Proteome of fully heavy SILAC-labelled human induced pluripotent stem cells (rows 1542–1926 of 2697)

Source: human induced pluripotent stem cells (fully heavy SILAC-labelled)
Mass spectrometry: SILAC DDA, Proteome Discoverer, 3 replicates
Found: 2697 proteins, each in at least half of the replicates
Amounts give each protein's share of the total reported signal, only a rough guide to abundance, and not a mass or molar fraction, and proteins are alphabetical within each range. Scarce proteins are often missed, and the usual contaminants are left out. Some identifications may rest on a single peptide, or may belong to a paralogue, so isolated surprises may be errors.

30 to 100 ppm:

| gene | protein id | protein |
| --- | --- | --- |
| ACADM | P11310 | Medium-chain specific acyl-CoA dehydrogenase, mitochondrial |
| ADGRG4 | Q8IZF6 | Adhesion G-protein coupled receptor G4 |
| ALDH9A1 | P49189 | 4-trimethylaminobutyraldehyde dehydrogenase |
| ANK3 | Q12955 | Ankyrin-3 |
| ANLN | Q9NQW6 | Anillin |
| AP2A2 | O94973 | AP-2 complex subunit alpha-2 |
| APOE | P02649 | Apolipoprotein E |
| APOO | Q9BUR5 | MICOS complex subunit MIC26 |
| APRT | P07741 | Adenine phosphoribosyltransferase |
| ATP6V1D | Q9Y5K8 | V-type proton ATPase subunit D |
| C12orf57 | Q99622 | Protein C10 |
| CDKN2AIP | Q9NXV6 | CDKN2A-interacting protein |
| CENPV | Q7Z7K6 | Centromere protein V |
| CERT1 | Q9Y5P4 | Ceramide transfer protein |
| CHEK2 | O96017 | Serine/threonine-protein kinase Chk2 |
| CLPTM1 | O96005 | Putative lipid scramblase CLPTM1 |
| CNOT3 | O75175 | CCR4-NOT transcription complex subunit 3 |
| CNPY3 | Q9BT09 | Protein canopy homolog 3 |
| COX7C | P15954 | Cytochrome c oxidase subunit 7C, mitochondrial |
| CPSF3 | Q9UKF6 | Cleavage and polyadenylation specificity factor subunit 3 |
| CRTAP | O75718 | Cartilage-associated protein |
| CTTNBP2NL | Q9P2B4 | CTTNBP2 N-terminal-like protein |
| CUL1 | Q13616 | Cullin-1 |
| DAG1 | Q14118 | Dystroglycan 1 |
| DECR1 | Q16698 | 2,4-dienoyl-CoA reductase [(3E)-enoyl-CoA-producing], mitochondrial |
| DFFA | O00273 | DNA fragmentation factor subunit alpha |
| DIMT1 | Q9UNQ2 | Dimethyladenosine transferase |
| DTYMK | P23919 | Thymidylate kinase |
| EDC3 | Q96F86 | Enhancer of mRNA-decapping protein 3 |
| EPHX1 | P07099 | Epoxide hydrolase 1 |
| ERICH6B | Q5W0A0 | Glutamate-rich protein 6B |
| ESRP1 | Q6NXG1 | Epithelial splicing regulatory protein 1 |
| FLOT1 | O75955 | Flotillin-1 |
| GMPPA | Q96IJ6 | Mannose-1-phosphate guanylyltransferase regulatory subunit alpha |
| H2BC26 | Q8N257 | Histone H2B type 3-B |
| HSPA14 | Q0VDF9 | Heat shock 70 kDa protein 14 |
| ISOC1 | Q96CN7 | Isochorismatase domain-containing protein 1 |
| LAMC1 | P11047 | Laminin subunit gamma-1 |
| LAMTOR3 | Q9UHA4 | Ragulator complex protein LAMTOR3 |
| LIMS1 | P48059 | LIM and senescent cell antigen-like-containing domain protein 1 |
| LRRC40 | Q9H9A6 | Leucine-rich repeat-containing protein 40 |
| MRPL43 | Q8N983 | Large ribosomal subunit protein mL43 |
| MRPL46 | Q9H2W6 | Large ribosomal subunit protein mL46 |
| MTX1 | Q13505 | Metaxin-1 |
| NDUFA10 | O95299 | NADH dehydrogenase [ubiquinone] 1 alpha subcomplex subunit 10, mitochondrial |
| NSA2 | O95478 | Ribosome biogenesis protein NSA2 homolog |
| NSDHL | Q15738 | Sterol-4-alpha-carboxylate 3-dehydrogenase, decarboxylating |
| NUP133 | Q8WUM0 | Nuclear pore complex protein Nup133 |
| P4HA1 | P13674 | Prolyl 4-hydroxylase subunit alpha-1 |
| PAF1 | Q8N7H5 | RNA polymerase II-associated factor 1 homolog |
| PCYOX1 | Q9UHG3 | Prenylcysteine oxidase 1 |
| PDCD10 | Q9BUL8 | Programmed cell death protein 10 |
| PFDN4 | Q9NQP4 | Prefoldin subunit 4 |
| PGP | A6NDG6 | Glycerol-3-phosphate phosphatase |
| PMPCB | O75439 | Mitochondrial-processing peptidase subunit beta |
| POLR2L | P62875 | DNA-directed RNA polymerases I, II, and III subunit RPABC5 |
| PPP1R2 | P41236 | Protein phosphatase inhibitor 2 |
| PPP3CA | Q08209 | Protein phosphatase 3 catalytic subunit alpha |
| PPP4R2 | Q9NY27 | Serine/threonine-protein phosphatase 4 regulatory subunit 2 |
| PRP4K | Q13523 | Serine/threonine-protein kinase PRP4 homolog |
| PUS1 | Q9Y606 | Pseudouridylate synthase 1 homolog |
| PXN | P49023 | Paxillin |
| RBX1 | P62877 | E3 ubiquitin-protein ligase RBX1 |
| REXO2 | Q9Y3B8 | Oligoribonuclease, mitochondrial |
| RRP1 | P56182 | Ribosomal RNA processing protein 1 homolog A |
| RRP9 | O43818 | U3 small nucleolar RNA-interacting protein 2 |
| SGPL1 | O95470 | Sphingosine-1-phosphate lyase 1 |
| SLC25A4 | P12235 | ADP/ATP translocase 1 |
| SMARCB1 | Q12824 | SWI/SNF-related matrix-associated actin-dependent regulator of chromatin subfamily B member 1 |
| SRSF10 | O75494 | Serine/arginine-rich splicing factor 10 |
| SUZ12 | Q15022 | Polycomb protein SUZ12 |
| SYNE2 | Q8WXH0 | Nesprin-2 |
| TBL3 | Q12788 | Transducin beta-like protein 3 |
| THUMPD1 | Q9NXG2 | THUMP domain-containing protein 1 |
| TM9SF2 | Q99805 | Transmembrane 9 superfamily member 2 |
| TOP1MT | Q969P6 | DNA topoisomerase I, mitochondrial |
| TRIM25 | Q14258 | E3 ubiquitin/ISG15 ligase TRIM25 |
| UBE2K | P61086 | Ubiquitin-conjugating enzyme E2 K |
| UBE3A | Q05086 | Ubiquitin-protein ligase E3A |
| UBL7 | Q96S82 | Ubiquitin-like protein 7 |
| UTP15 | Q8TED0 | U3 small nucleolar RNA-associated protein 15 homolog |
| VPS13B | Q7Z7G8 | Intermembrane lipid transfer protein VPS13B |
| VPS4B | O75351 | Vacuolar protein sorting-associated protein 4B |
| XPNPEP1 | Q9NQW7 | Xaa-Pro aminopeptidase 1 |
| YTHDF1 | Q9BYJ9 | YTH domain-containing family protein 1 |
| ZC3H18 | Q86VM9 | Zinc finger CCCH domain-containing protein 18 |
| ZNF207 | O43670 | BUB3-interacting and GLEBS motif-containing protein ZNF207 |
| ZNF585A | Q6P3V2 | Zinc finger protein 585A |

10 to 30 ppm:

| symbol | protein id | protein name |
| --- | --- | --- |
| AAMP | Q13685 | Angio-associated migratory cell protein |
| ABHD10 | Q9NUJ1 | Palmitoyl-protein thioesterase ABHD10, mitochondrial |
| ABRACL | Q9P1F3 | Costars family protein ABRACL |
| ACBD3 | Q9H3P7 | Golgi resident protein GCP60 |
| ADISSP | Q9GZN8 | Adipose-secreted signaling protein |
| ADK | P55263 | Adenosine kinase |
| ADNP | Q9H2P0 | Activity-dependent neuroprotector homeobox protein |
| AHCTF1 | Q8WYP5 | Protein ELYS |
| AK3 | Q9UIJ7 | GTP:AMP phosphotransferase AK3, mitochondrial |
| AKR1C2 | P52895 | Aldo-keto reductase family 1 member C2 |
| ALDH2 | P05091 | Aldehyde dehydrogenase, mitochondrial |
| ALDH4A1 | P30038 | Delta-1-pyrroline-5-carboxylate dehydrogenase, mitochondrial |
| ANKRD35 | Q8N283 | Ankyrin repeat domain-containing protein 35 |
| ANXA7 | P20073 | Annexin A7 |
| AP1G1 | O43747 | AP-1 complex subunit gamma-1 |
| ARFGAP1 | Q8N6T3 | ADP-ribosylation factor GTPase-activating protein 1 |
| ARHGAP17 | Q68EM7 | Rho GTPase-activating protein 17 |
| ARHGEF7 | Q14155 | Rho guanine nucleotide exchange factor 7 |
| ARID1A | O14497 | AT-rich interactive domain-containing protein 1A |
| ARL3 | P36405 | ADP-ribosylation factor-like protein 3 |
| ASS1 | P00966 | Argininosuccinate synthase |
| ATF7IP | Q6VMQ6 | Activating transcription factor 7-interacting protein 1 |
| ATG3 | Q9NT62 | Ubiquitin-like-conjugating enzyme ATG3 |
| ATP6V1E1 | P36543 | V-type proton ATPase subunit E 1 |
| ATP6V1G1 | O75348 | V-type proton ATPase subunit G 1 |
| ATP6V1H | Q9UI12 | V-type proton ATPase subunit H |
| ATXN2 | Q99700 | Ataxin-2 |
| ATXN2L | Q8WWM7 | Ataxin-2-like protein |
| AUP1 | Q9Y679 | Lipid droplet-regulating VLDL assembly factor AUP1 |
| BPNT1 | O95861 | 3'(2'),5'-bisphosphate nucleotidase 1 |
| BRD4 | O60885 | Bromodomain-containing protein 4 |
| BUD31 | P41223 | Protein BUD31 homolog |
| BZW2 | Q9Y6E2 | eIF5-mimic protein 1 |
| C2orf49 | Q9BVC5 | Ashwin |
| CBX2 | Q14781 | Chromobox protein homolog 2 |
| CD59 | P13987 | CD59 glycoprotein |
| CDC27 | P30260 | Cell division cycle protein 27 homolog |
| CDK11B | P21127 | Cyclin-dependent kinase 11B |
| CDK9 | P50750 | Cyclin-dependent kinase 9 |
| CHID1 | Q9BWS9 | Chitinase domain-containing protein 1 |
| CHLSN | Q9BRJ6 | Protein cholesin |
| CIAPIN1 | Q6FI81 | Anamorsin |
| CMBL | Q96DG6 | Carboxymethylenebutenolidase homolog |
| COA6 | Q5JTJ3 | Cytochrome c oxidase assembly factor 6 homolog |
| COPS6 | Q7L5N1 | COP9 signalosome complex subunit 6 |
| COPS7A | Q9UBW8 | COP9 signalosome complex subunit 7a |
| CORO1B | Q9BR76 | Coronin-1B |
| COX8A | P10176 | Cytochrome c oxidase subunit 8A, mitochondrial |
| CPOX | P36551 | Oxygen-dependent coproporphyrinogen-III oxidase, mitochondrial |
| CSNK2A2 | P19784 | Casein kinase II subunit alpha' |
| CYB5R2 | Q6BCY4 | NADH-cytochrome b5 reductase 2 |
| CYC1 | P08574 | Cytochrome c1, heme protein, mitochondrial |
| CYFIP1 | Q7L576 | Cytoplasmic FMR1-interacting protein 1 |
| CYP2S1 | Q96SQ9 | Cytochrome P450 2S1 |
| CYP51A1 | Q16850 | Lanosterol 14-alpha demethylase |
| DARS2 | Q6PI48 | Aspartate--tRNA ligase, mitochondrial |
| DBT | P11182 | Lipoamide acyltransferase component of branched-chain alpha-keto acid dehydrogenase complex, mitochondrial |
| DCPS | Q96C86 | m7GpppX diphosphatase |
| DCUN1D5 | Q9BTE7 | DCN1-like protein 5 |
| DDX10 | Q13206 | Probable ATP-dependent RNA helicase DDX10 |
| DDX23 | Q9BUQ8 | Probable ATP-dependent RNA helicase DDX23 |
| DDX24 | Q9GZR7 | ATP-dependent RNA helicase DDX24 |
| DDX47 | Q9H0S4 | Probable ATP-dependent RNA helicase DDX47 |
| DHX30 | Q7L2E3 | ATP-dependent RNA helicase DHX30 |
| DIDO1 | Q9BTC0 | Death-inducer obliterator 1 |
| DNAJC11 | Q9NVH1 | DnaJ homolog subfamily C member 11 |
| DPP9 | Q86TI2 | Dipeptidyl peptidase 9 |
| DTD1 | Q8TEA8 | D-aminoacyl-tRNA deacylase 1 |
| DYNC1LI2 | O43237 | Cytoplasmic dynein 1 light intermediate chain 2 |
| DYNLT1 | P63172 | Dynein light chain Tctex-type 1 |
| EIF4EBP2 | Q13542 | Eukaryotic translation initiation factor 4E-binding protein 2 |
| ELOF1 | P60002 | Transcription elongation factor 1 homolog |
| ELP1 | O95163 | Elongator complex protein 1 |
| EMC1 | Q8N766 | ER membrane protein complex subunit 1 |
| ENY2 | Q9NPA8 | Transcription and mRNA export factor ENY2 |
| EPB41 | P11171 | Protein 4.1 |
| EPN3 | Q9H201 | Epsin-3 |
| EPPK1 | P58107 | Epiplakin |
| ERO1A | Q96HE7 | ERO1-like protein alpha |
| ERP44 | Q9BS26 | Endoplasmic reticulum resident protein 44 |
| ERVH48-1 | M5A8F1 | Suppressyn |
| ESYT1 | Q9BSJ8 | Extended synaptotagmin-1 |
| ETAA1 | Q9NY74 | Ewing's tumor-associated antigen 1 |
| EXOSC3 | Q9NQT5 | Exosome complex component RRP40 |
| EXOSC6 | Q5RKV6 | Exosome complex component MTR3 |
| FABP3 | P05413 | Fatty acid-binding protein, heart |
| FAF1 | Q9UNN5 | FAS-associated factor 1 |
| FAM120A | Q9NZB2 | Constitutive coactivator of PPAR-gamma-like protein 1 |
| FAM162A | Q96A26 | Protein FAM162A |
| FAM50B | Q9Y247 | Protein FAM50B |
| FHL3 | Q13643 | Four and a half LIM domains protein 3 |
| FKBP2 | P26885 | Peptidyl-prolyl cis-trans isomerase FKBP2 |
| FNBP1L | Q5T0N5 | Formin-binding protein 1-like |
| GALNT1 | Q10472 | Polypeptide N-acetylgalactosaminyltransferase 1 |
| GAP43 | P17677 | Neuromodulin |
| GEMIN2 | O14893 | Gem-associated protein 2 |
| GFUS | Q13630 | GDP-L-fucose synthase |
| GGH | Q92820 | Gamma-glutamyl hydrolase |
| GINS1 | Q14691 | DNA replication complex GINS protein PSF1 |
| GLYR1 | Q49A26 | Cytokine-like nuclear factor N-PAC |
| GNAQ | P50148 | Guanine nucleotide-binding protein G(q) subunit alpha |
| GOLPH3 | Q9H4A6 | Golgi phosphoprotein 3 |
| GPD2 | P43304 | Glycerol-3-phosphate dehydrogenase, mitochondrial |
| GRWD1 | Q9BQ67 | Glutamate-rich WD repeat-containing protein 1 |
| GSK3B | P49841 | Glycogen synthase kinase-3 beta |
| GSTZ1 | O43708 | Maleylacetoacetate isomerase |
| GYG1 | P46976 | Glycogenin-1 |
| H2AX | P16104 | Histone H2AX |
| HDGFL3 | Q9Y3E1 | Hepatoma-derived growth factor-related protein 3 |
| HEXB | P07686 | Beta-hexosaminidase subunit beta |
| HMGN1 | P05114 | Non-histone chromosomal protein HMG-14 |
| HMMR | O75330 | Hyaluronan mediated motility receptor |
| HSP90AA4P | Q58FG1 | Putative heat shock protein HSP 90-alpha A4 |
| IPO4 | Q8TEX9 | Importin-4 |
| IPO9 | Q96P70 | Importin-9 |
| ISCU | Q9H1K1 | Iron-sulfur cluster assembly enzyme ISCU |
| ITGAV | P06756 | Integrin alpha-V |
| ITGB5 | P18084 | Integrin beta-5 |
| IVNS1ABP | Q9Y6Y0 | Influenza virus NS1A-binding protein |
| JARID2 | Q92833 | Protein Jumonji |
| KGD4 | P82909 | Alpha-ketoglutarate dehydrogenase component 4 |
| LACTB2 | Q53H82 | Endoribonuclease LACTB2 |
| LAMTOR1 | Q6IAA8 | Ragulator complex protein LAMTOR1 |
| LIN28B | Q6ZN17 | Protein lin-28 homolog B |
| LSM4 | Q9Y4Z0 | U6 snRNA-associated Sm-like protein LSm4 |
| MAD1L1 | Q9Y6D9 | Mitotic spindle assembly checkpoint protein MAD1 |
| MAD2L1 | Q13257 | Mitotic spindle assembly checkpoint protein MAD2A |
| MAP4K4 | O95819 | Mitogen-activated protein kinase kinase kinase kinase 4 |
| MCMBP | Q9BTE3 | Mini-chromosome maintenance complex-binding protein |
| MDK | P21741 | Midkine |
| METTL3 | Q86U44 | N(6)-adenosine-methyltransferase catalytic subunit METTL3 |
| MORF4L1 | Q9UBU8 | Mortality factor 4-like protein 1 |
| MOV10 | Q9HCE1 | Helicase MOV-10 |
| MRFAP1 | Q9Y605 | MORF4 family-associated protein 1 |
| MRPL22 | Q9NWU5 | Large ribosomal subunit protein uL22m |
| MRPL32 | Q9BYC8 | Large ribosomal subunit protein bL32m |
| MRPL38 | Q96DV4 | Large ribosomal subunit protein mL38 |
| MRPL50 | Q8N5N7 | Large ribosomal subunit protein mL50 |
| MRPS15 | P82914 | Small ribosomal subunit protein uS15m |
| MYEF2 | Q9P2K5 | Myelin expression factor 2 |
| NAA30 | Q147X3 | N-alpha-acetyltransferase 30 |
| NAXE | Q8NCW5 | NAD(P)H-hydrate epimerase |
| NBN | O60934 | Nibrin |
| NCAPG | Q9BPX3 | Condensin complex subunit 3 |
| NDC1 | Q9BTX1 | Nucleoporin NDC1 |
| NDUFS4 | O43181 | NADH dehydrogenase [ubiquinone] iron-sulfur protein 4, mitochondrial |
| NDUFS8 | O00217 | NADH dehydrogenase [ubiquinone] iron-sulfur protein 8, mitochondrial |
| NFU1 | Q9UMS0 | NFU1 iron-sulfur cluster scaffold homolog, mitochondrial |
| NIP7 | Q9Y221 | 60S ribosome subunit biogenesis protein NIP7 homolog |
| NIT2 | Q9NQR4 | Omega-amidase NIT2 |
| NOC2L | Q9Y3T9 | Nucleolar complex protein 2 homolog |
| NOP10 | Q9NPE3 | H/ACA ribonucleoprotein complex subunit 3 |
| NOP14 | P78316 | Nucleolar protein 14 |
| NPLOC4 | Q8TAT6 | Nuclear protein localization protein 4 homolog |
| NPTN | Q9Y639 | Neuroplastin |
| NUDCD2 | Q8WVJ2 | NudC domain-containing protein 2 |
| NUDT21 | O43809 | Cleavage and polyadenylation specificity factor subunit 5 |
| NUP85 | Q9BW27 | Nuclear pore complex protein Nup85 |
| NUP88 | Q99567 | Nuclear pore complex protein Nup88 |
| OCIAD1 | Q9NX40 | OCIA domain-containing protein 1 |
| OSBP2 | Q969R2 | Oxysterol-binding protein 2 |
| P3H1 | Q32P28 | Prolyl 3-hydroxylase 1 |
| PAWR | Q96IZ0 | PRKC apoptosis WT1 regulator protein |
| PBRM1 | Q86U86 | Protein polybromo-1 |
| PCCB | P05166 | Propionyl-CoA carboxylase beta chain, mitochondrial |
| PCM1 | Q15154 | Pericentriolar material 1 protein |
| PDHA1 | P08559 | Pyruvate dehydrogenase E1 component subunit alpha, somatic form, mitochondrial |
| PDRG1 | Q9NUG6 | p53 and DNA damage-regulated protein 1 |
| PDS5A | Q29RF7 | Sister chromatid cohesion protein PDS5 homolog A |
| PEG10 | Q86TG7 | Retrotransposon-derived protein PEG10 |
| PELO | Q9BRX2 | Protein pelota homolog |
| PEX19 | P40855 | Peroxisomal biogenesis factor 19 |
| PFKM | P08237 | ATP-dependent 6-phosphofructokinase, muscle type |
| PGLS | O95336 | 6-phosphogluconolactonase |
| PINX1 | Q96BK5 | PIN2/TERF1-interacting telomerase inhibitor 1 |
| PIP4K2C | Q8TBX8 | Phosphatidylinositol 5-phosphate 4-kinase type-2 gamma |
| PIR | O00625 | Pirin |
| PLCG1 | P19174 | 1-phosphatidylinositol 4,5-bisphosphate phosphodiesterase gamma-1 |
| PLS1 | Q14651 | Plastin-1 |
| PMM2 | O15305 | Phosphomannomutase 2 |
| PNISR | Q8TF01 | Arginine/serine-rich protein PNISR |
| PNO1 | Q9NRX1 | RNA-binding protein PNO1 |
| POLA1 | P09884 | DNA polymerase alpha catalytic subunit |
| POLD1 | P28340 | DNA polymerase delta catalytic subunit |
| POLD2 | P49005 | DNA polymerase delta subunit 2 |
| POLR2H | P52434 | DNA-directed RNA polymerases I, II, and III subunit RPABC3 |
| POTEF | A5A3E0 | POTE ankyrin domain family member F |
| PPIL3 | Q9H2H8 | Peptidyl-prolyl cis-trans isomerase-like 3 |
| PPP1CB | P62140 | Serine/threonine-protein phosphatase PP1-beta catalytic subunit |
| PPP1R8 | Q12972 | Nuclear inhibitor of protein phosphatase 1 |
| PPP6C | O00743 | Serine/threonine-protein phosphatase 6 catalytic subunit |
| PPP6R3 | Q5H9R7 | Serine/threonine-protein phosphatase 6 regulatory subunit 3 |
| PRIM2 | P49643 | DNA primase large subunit |
| PRKAR2A | P13861 | cAMP-dependent protein kinase type II-alpha regulatory subunit |
| PRMT3 | O60678 | Protein arginine N-methyltransferase 3 |
| PRPF38A | Q8NAV1 | Pre-mRNA-splicing factor 38A |
| PTGES2 | Q9H7Z7 | Prostaglandin E synthase 2 |
| PTGR1 | Q14914 | Prostaglandin reductase 1 |
| PTPN1 | P18031 | Tyrosine-protein phosphatase non-receptor type 1 |
| PUM3 | Q15397 | Pumilio homolog 3 |
| PWP1 | Q13610 | Periodic tryptophan protein 1 homolog |
| QRICH1 | Q2TAL8 | Transcriptional regulator QRICH1 |
| RAB13 | P51153 | Ras-related protein Rab-13 |
| RAB1A | P62820 | Ras-related protein Rab-1A |
| RAB35 | Q15286 | Ras-related protein Rab-35 |
| RAB3A | P20336 | Ras-related protein Rab-3A |
| RAB6A | P20340 | Ras-related protein Rab-6A |
| RBM34 | P42696 | RNA-binding protein 34 |
| RBM47 | A0AV96 | RNA-binding protein 47 |
| RENBP | P51606 | N-acylglucosamine 2-epimerase |
| RFC2 | P35250 | Replication factor C subunit 2 |
| RNF114 | Q9Y508 | E3 ubiquitin-protein ligase RNF114 |
| RO60 | P10155 | RNA-binding protein RO60 |
| RPF2 | Q9H7B2 | Ribosome production factor 2 homolog |
| RPRD1B | Q9NQG5 | Regulation of nuclear pre-mRNA domain-containing protein 1B |
| RPS6KA1 | Q15418 | Ribosomal protein S6 kinase alpha-1 |
| RRM2 | P31350 | Ribonucleoside-diphosphate reductase subunit M2 |
| RRP15 | Q9Y3B9 | RRP15-like protein |
| RTKN | Q9BST9 | Rhotekin |
| S100A13 | Q99584 | Protein S100-A13 |
| SAP30BP | Q9UHR5 | SAP30-binding protein |
| SDAD1 | Q9NVU7 | Protein SDA1 homolog |
| SDCBP | O00560 | Syntenin-1 |
| SEC22B | O75396 | Vesicle-trafficking protein SEC22b |
| SEC63 | Q9UGP8 | Translocation protein SEC63 homolog |
| SERPINB6 | P35237 | Serpin B6 |
| SF3B4 | Q15427 | Splicing factor 3B subunit 4 |
| SFN | P31947 | 14-3-3 protein sigma |
| SFRP2 | Q96HF1 | Secreted frizzled-related protein 2 |
| SH3BGRL | O75368 | Adapter SH3BGRL |
| SH3GLB1 | Q9Y371 | Endophilin-B1 |
| SH3PXD2B | A1X283 | SH3 and PX domain-containing protein 2B |
| SKA3 | Q8IX90 | Spindle and kinetochore-associated protein 3 |
| SLC25A23 | Q9BV35 | Mitochondrial adenyl nucleotide antiporter SLC25A23 |
| SMARCAD1 | Q9H4L7 | SWI/SNF-related matrix-associated actin-dependent regulator of chromatin subfamily A containing DEAD/H box 1 |
| SMARCD1 | Q96GM5 | SWI/SNF-related matrix-associated actin-dependent regulator of chromatin subfamily D member 1 |
| SNX1 | Q13596 | Sorting nexin-1 |
| SNX9 | Q9Y5X1 | Sorting nexin-9 |
| SOD2 | P04179 | Superoxide dismutase [Mn], mitochondrial |
| SPAG7 | O75391 | Sperm-associated antigen 7 |
| SPINT1 | O43278 | Kunitz-type protease inhibitor 1 |
| SRPK2 | P78362 | SRSF protein kinase 2 |
| SRPRB | Q9Y5M8 | Signal recognition particle receptor subunit beta |
| SRSF11 | Q05519 | Serine/arginine-rich splicing factor 11 |
| SRSF4 | Q08170 | Serine/arginine-rich splicing factor 4 |
| SS18 | Q15532 | Protein SSXT |
| ST8SIA2 | Q92186 | Alpha-2,8-sialyltransferase 8B |
| STT3B | Q8TCJ2 | Dolichyl-diphosphooligosaccharide--protein glycosyltransferase subunit STT3B |
| STXBP2 | Q15833 | Syntaxin-binding protein 2 |
| SUPT6H | Q7KZ85 | Transcription elongation factor SPT6 |
| SURF4 | O15260 | Surfeit locus protein 4 |
| SURF6 | O75683 | Surfeit locus protein 6 |
| TAX1BP3 | O14907 | Tax1-binding protein 3 |
| TBC1D15 | Q8TC07 | TBC1 domain family member 15 |
| TBRG4 | Q969Z0 | FAST kinase domain-containing protein 4 |
| TCEA2 | Q15560 | Transcription elongation factor A protein 2 |
| THOC1 | Q96FV9 | THO complex subunit 1 |
| THY1 | P04216 | Thy-1 membrane glycoprotein |
| TM9SF4 | Q92544 | Transmembrane 9 superfamily member 4 |
| TMCO1 | Q9UM00 | Calcium load-activated calcium channel |
| TMED2 | Q15363 | Transmembrane emp24 domain-containing protein 2 |
| TMEM214 | Q6NUQ4 | Transmembrane protein 214 |
| TOR1AIP1 | Q5JTV8 | Torsin-1A-interacting protein 1 |
| TRIAP1 | O43715 | TP53-regulated inhibitor of apoptosis 1 |
| TRMT1L | Q7Z2T5 | tRNA (guanine(27)-N(2))-dimethyltransferase |
| TSN | Q15631 | Translin |
| TTC1 | Q99614 | Tetratricopeptide repeat protein 1 |
| TTK | P33981 | Dual specificity protein kinase TTK |
| TWF1 | Q12792 | Twinfilin-1 |
| UBE2E1 | P51965 | Ubiquitin-conjugating enzyme E2 E1 |
| UBL4A | P11441 | Ubiquitin-like protein 4A |
| UBL5 | Q9BZL1 | Ubiquitin-like protein 5 |
| UBLCP1 | Q8WVY7 | Ubiquitin-like domain-containing CTD phosphatase 1 |
| UBR5 | O95071 | E3 ubiquitin-protein ligase UBR5 |
| UBXN4 | Q92575 | UBX domain-containing protein 4 |
| UHRF1 | Q96T88 | E3 ubiquitin-protein ligase UHRF1 |
| UNC45A | Q9H3U1 | Protein unc-45 homolog A |
| USP48 | Q86UV5 | Ubiquitin carboxyl-terminal hydrolase 48 |
| USP8 | P40818 | Ubiquitin carboxyl-terminal hydrolase 8 |
| UTP18 | Q9Y5J1 | U3 small nucleolar RNA-associated protein 18 homolog |
| VAMP8 | Q9BV40 | Vesicle-associated membrane protein 8 |
| VIRMA | Q69YN4 | Protein virilizer homolog |
| VPS35 | Q96QK1 | Vacuolar protein sorting-associated protein 35 |
| WDR18 | Q9BV38 | WD repeat-containing protein 18 |
| WDR33 | Q9C0J8 | pre-mRNA 3' end processing protein WDR33 |
| WDR44 | Q5JSH3 | WD repeat-containing protein 44 |
| WDR70 | Q9NW82 | WD repeat-containing protein 70 |
| WTAP | Q15007 | Pre-mRNA-splicing regulator WTAP |
| XRCC1 | P18887 | DNA repair protein XRCC1 |
| XRCC4 | Q13426 | DNA repair protein XRCC4 |
| YES1 | P07947 | Tyrosine-protein kinase Yes |
| YTHDC1 | Q96MU7 | YTH domain-containing protein 1 |
| ZMYND8 | Q9ULU4 | MYND-type zinc finger-containing chromatin reader ZMYND8 |
| ZNF281 | Q9Y2X9 | Zinc finger protein 281 |
| ZNF622 | Q969S3 | Cytoplasmic 60S subunit biogenesis factor ZNF622 |
| ZNF717 | Q9BY31 | Zinc finger protein 717 |
| ZW10 | O43264 | Centromere/kinetochore protein zw10 homolog |